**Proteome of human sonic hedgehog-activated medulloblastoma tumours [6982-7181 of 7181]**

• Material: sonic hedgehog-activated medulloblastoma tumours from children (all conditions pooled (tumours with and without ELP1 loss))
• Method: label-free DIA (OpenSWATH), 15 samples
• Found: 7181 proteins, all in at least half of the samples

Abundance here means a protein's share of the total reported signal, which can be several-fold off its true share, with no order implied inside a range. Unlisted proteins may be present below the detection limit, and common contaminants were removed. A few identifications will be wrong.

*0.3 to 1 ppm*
• ATP-binding cassette sub-family A member 9 (ABCA9)
• Adhesion G protein-coupled receptor L2 (ADGRL2)
• Allograft inflammatory factor 1-like (AIF1L)
• Ankyrin repeat and IBR domain-containing protein 1 (ANKIB1)
• Anillin (ANLN)
• AP-5 complex subunit zeta-1 (AP5Z1)
• Arylsulfatase L (ARSL)
• Tyrosine-protein kinase receptor UFO (AXL)
• B-cell lymphoma/leukemia 10 (BCL10)
• Bromodomain and WD repeat-containing protein 3 (BRWD3)
• Calcineurin-binding protein cabin-1 (CABIN1)
• Voltage-dependent L-type calcium channel subunit beta-3 (CACNB3)
• Coiled-coil domain-containing protein 174 (CCDC174)
• Cyclin-Y-like protein 1 (CCNYL1)
• Lymphocyte function-associated antigen 3 (CD58)
• CUGBP Elav-like family member 4 (CELF4)
• H(+)/Cl(-) exchange transporter 4 (CLCN4)
• Cytoglobin (CYGB)
• Diacylglycerol lipase-alpha (DAGLA)
• DDB1- and CUL4-associated factor 15 (DCAF15)
• Diacylglycerol kinase zeta (DGKZ)
• Dual serine/threonine and tyrosine protein kinase (DSTYK)
• Erythroid differentiation-related factor 1 (EDRF1)
• Ephrin type-B receptor 4 (EPHB4)
• Estrogen-related receptor gamma (ESRRG)
• Exostosin-like 3 (EXTL3)
• Fas apoptotic inhibitory molecule 1 (FAIM)
• Protein FAM210A (FAM210A)
• F-box/SPRY domain-containing protein 1 (FBXO45)
• F-box/WD repeat-containing protein 11 (FBXW11)
• Forkhead box protein J2 (FOXJ2)
• DOMON domain-containing protein FRRS1L (FRRS1L)
• Polypeptide N-acetylgalactosaminyltransferase 13 (GALNT13)
• Growth arrest-specific protein 2 (GAS2)
• Glutamate receptor-interacting protein 1 (GRIP1)
• General transcription factor IIH subunit 3 (GTF2H3)
• BLOC-2 complex member HPS3 (HPS3)
• Iron-sulfur cluster co-chaperone protein HscB (HSCB)
• Serine protease HTRA1 (HTRA1)
• Islet cell autoantigen 1-like protein (ICA1L)
• Intraflagellar transport protein 52 homolog (IFT52)
• Insulin-like growth factor-binding protein 4 (IGFBP4)
• Inositol 1,4,5-triphosphate receptor associated 1 (IRAG1)
• Integrin alpha-4 (ITGA4)
• Uncharacterized protein KIAA0513 (KIAA0513)
• Kit ligand (KITLG)
• Kelch-like protein 7 (KLHL7)
• Keratin, type I cytoskeletal 19 (KRT19)
• G-protein coupled receptor-associated protein LMBRD2 (LMBRD2)
• ADP-ribose glycohydrolase MACROD2 (MACROD2)
• Mitogen-activated protein kinase kinase kinase kinase 3 (MAP4K3)
• Mitogen-activated protein kinase 12 (MAPK12)
• Mediator of RNA polymerase II transcription subunit 31 (MED31)
• rRNA N(6)-adenosine-methyltransferase METTL5 (METTL5)
• Matrix metalloproteinase-15 (MMP15)
• Large ribosomal subunit protein uL30m (MRPL30)
• Putative macrophage stimulating 1-like protein (MST1L)
• Neutrophil cytosol factor 2 (NCF2)
• Nck-associated protein 5-like (NCKAP5L)
• Sialidase-1 (NEU1)
• GATOR1 complex protein NPRL2 (NPRL2)
• Programmed cell death protein 7 (PDCD7)
• Peroxisomal ATPase PEX1 (PEX1)
• Phosphatidylinositol N-acetylglucosaminyltransferase subunit Q (PIGQ)
• Phospholipid scramblase 1 (PLSCR1)
• Peptidyl-prolyl cis-trans isomerase C (PPIC)
• Protein phosphatase 1 regulatory subunit 14A (PPP1R14A)
• Protein phosphatase 1 regulatory subunit 37 (PPP1R37)
• PH and SEC7 domain-containing protein 3 (PSD3)
• Rab11 family-interacting protein 2 (RAB11FIP2)
• DNA-binding protein REPIN1 (REPIN1)
• E3 ubiquitin-protein ligase RLIM (RLIM)
• 2-5A-dependent ribonuclease (RNASEL)
• E3 ubiquitin ligase RNF157 (RNF157)
• E3 ubiquitin-protein ligase NRDP1 (RNF41)
• Rhotekin (RTKN)
• Protein salvador homolog 1 (SAV1)
• Sterol regulatory element-binding protein cleavage-activating protein (SCAP)
• Protein SCO2 homolog, mitochondrial (SCO2)
• L-selectin (SELL)
• Mitochondrial coenzyme A transporter SLC25A42 (SLC25A42)
• Proton-coupled zinc antiporter SLC30A1 (SLC30A1)
• Sodium/calcium exchanger 1 (SLC8A1)
• Sodium/hydrogen exchanger 1 (SLC9A1)
• Solute carrier organic anion transporter family member 2A1 (SLCO2A1)
• Nonsense-mediated mRNA decay factor SMG5 (SMG5)
• Snurportin-1 (SNUPN)
• Signal peptide peptidase-like 2B (SPPL2B)
• Starch-binding domain-containing protein 1 (STBD1)
• Serine/threonine-protein kinase 32C (STK32C)
• Transcription initiation factor TFIID subunit 2 (TAF2)
• Tectonin beta-propeller repeat-containing protein 2 (TECPR2)
• Testis-expressed protein 2 (TEX2)
• E3 ubiquitin-protein ligase TRIM41 (TRIM41)
• Zinc finger transcription factor Trps1 (TRPS1)
• Testis-specific Y-encoded-like protein 4 (TSPYL4)
• Tetratricopeptide repeat protein 13 (TTC13)
• Tetratricopeptide repeat protein 17 (TTC17)
• Tetratricopeptide repeat protein 39B (TTC39B)
• Peroxisomal leader peptide-processing protease (TYSND1)
• Up-regulator of cell proliferation (URGCP)
• Neurosecretory protein VGF (VGF)
• WD and tetratricopeptide repeats protein 1 (WDTC1)
• WAS/WASL-interacting protein family member 1 (WIPF1)
• YY1-associated protein 1 (YY1AP1)
• Palmitoyltransferase ZDHHC13 (ZDHHC13)
• Protein zer-1 homolog (ZER1)
• AN1-type zinc finger protein 2B (ZFAND2B)
• Zinc finger protein ZFPM2 (ZFPM2)
• Zinc finger protein 131 (ZNF131)
• Zinc finger protein 460 (ZNF460)
• Zinc finger HIT domain-containing protein 2 (ZNHIT2)

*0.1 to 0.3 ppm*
• Nucleic acid dioxygenase ALKBH1 (ALKBH1)
• APC membrane recruitment protein 3 (AMER3)
• Ankyrin repeat domain-containing protein 54 (ANKRD54)
• Ubiquitin-like protein ATG12 (ATG12)
• Beclin 1-associated autophagy-related key regulator (ATG14)
• BRD4-interacting chromatin-remodeling complex-associated protein-like (BICRAL)
• Baculoviral IAP repeat-containing protein 5 (BIRC5)
• Biogenesis of lysosome-related organelles complex 1 subunit 5 (BLOC1S5)
• Bombesin receptor-activated protein C6orf89 (C6orf89)
• Caskin-2 (CASKIN2)
• Voltage-dependent calcium channel beta subunit-associated regulatory protein (CBARP)
• Codanin-1 (CDAN1)
• Mitochondrial tRNA methylthiotransferase CDK5RAP1 (CDK5RAP1)
• Nuclear envelope phosphatase-regulatory subunit 1 (CNEP1R1)
• Contactin-associated protein-like 2 (CNTNAP2)
• Cytochrome c oxidase assembly factor 1 homolog (COA1)
• Cordon-bleu protein-like 1 (COBLL1)
• Alpha-catulin (CTNNAL1)
• DALR anticodon-binding domain-containing protein 3 (DALRD3)
• DENN domain-containing protein 2B (DENND2B)
• Putative pre-mRNA-splicing factor ATP-dependent RNA helicase DHX32 (DHX32)
• Protein ecdysoneless homolog (ECD)
• Protein EFR3 homolog B (EFR3B)
• ETS-related transcription factor Elf-1 (ELF1)
• RNA polymerase II elongation factor ELL (ELL)
• Coagulation factor XIII B chain (F13B)
• Protein FAM234B (FAM234B)
• Fanconi anemia group A protein (FANCA)
• Protein fem-1 homolog B (FEM1B)
• FGGY carbohydrate kinase domain-containing protein (FGGY)
• Peptidyl-prolyl cis-trans isomerase FKBP14 (FKBP14)
• Putative FERM domain-containing protein FRMD8P1 (FRMD8P1)
• Fibrous sheath-interacting protein 2 (FSIP2)
• GDP-fucose protein O-fucosyltransferase 4 (FUT11)
• Granule associated Rac and RHOG effector protein 1 (GARRE1)
• HLA class II histocompatibility antigen, DQ beta 1 chain (HLA-DQB1)
• HSPB1-associated protein 1 (HSPBAP1)
• Integrin alpha-11 (ITGA11)
• Intersectin-2 (ITSN2)
• Neutrophil gelatinase-associated lipocalin (LCN2)
• Low-density lipoprotein receptor (LDLR)
• LysM and putative peptidoglycan-binding domain-containing protein 2 (LYSMD2)
• Meiosis regulator and mRNA stability factor 1 (MARF1)
• Induced myeloid leukemia cell differentiation protein Mcl-1 (MCL1)
• Mitochondrial calcium uniporter regulator 1 (MCUR1)
• Mitochondrial ribosome-associated GTPase 2 (MTG2)
• 5-taurinomethyluridine-[tRNA] synthase subunit MTO1, mitochondrial (MTO1)
• Arylamine N-acetyltransferase 1 (NAT1)
• NADPH-dependent diflavin oxidoreductase 1 (NDOR1)
• NF-kappa-B inhibitor-like protein 1 (NFKBIL1)
• Nucleoside diphosphate kinase, mitochondrial (NME4)
• Centriole and centriolar satellite protein OFD1 (OFD1)
• 2-oxoglutarate and iron-dependent oxygenase domain-containing protein 3 (OGFOD3)
• Peroxisomal membrane protein PEX16 (PEX16)
• PIN2/TERF1-interacting telomerase inhibitor 1 (PINX1)
• Ras-associating and dilute domain-containing protein (RADIL)
• Blood group Rh(CE) polypeptide (RHCE)
• Rho-related BTB domain-containing protein 3 (RHOBTB3)
• Serine/threonine-protein kinase RIO2 (RIOK2)
• E3 ubiquitin-protein ligase RNF216 (RNF216)
• Sentrin-specific protease 6 (SENP6)
• Solute carrier family 12 member 7 (SLC12A7)
• Essential MCU regulator, mitochondrial (SMDT1)
• SPARC-related modular calcium-binding protein 2 (SMOC2)
• Sorting nexin-14 (SNX14)
• Spermatogenesis-associated protein 33 (SPATA33)
• Stromal interaction molecule 2 (STIM2)
• Syntaxin-binding protein 4 (STXBP4)
• T-box brain protein 1 (TBR1)
• Testis development-related protein (TDRP)
• Transmembrane protein 164 (TMEM164)
• Torsin-1B (TOR1B)
• E3 ubiquitin-protein ligase TRIM22 (TRIM22)
• 2-hydroxyacylsphingosine 1-beta-galactosyltransferase (UGT8)
• Serine/threonine-protein kinase ULK1 (ULK1)
• Ubiquitin carboxyl-terminal hydrolase 1 (USP1)
• WD repeat and coiled-coil-containing protein (WDCP)
• WD repeat-containing protein 62 (WDR62)
• Zinc finger FYVE domain-containing protein 9 (ZFYVE9)
• Zinc finger MYM-type protein 1 (ZMYM1)

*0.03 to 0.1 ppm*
• Leupaxin (LPXN)
• Mannosyl-oligosaccharide 1,2-alpha-mannosidase IC (MAN1C1)
• Putative neutrophil cytosol factor 1C (NCF1C)
• Selenoprotein S (SELENOS)
• Monocarboxylate transporter 4 (SLC16A3)
• Solute carrier family 38 member 10 (SLC38A10)
• Zinc finger protein 704 (ZNF704)
• Zinc finger protein 740 (ZNF740)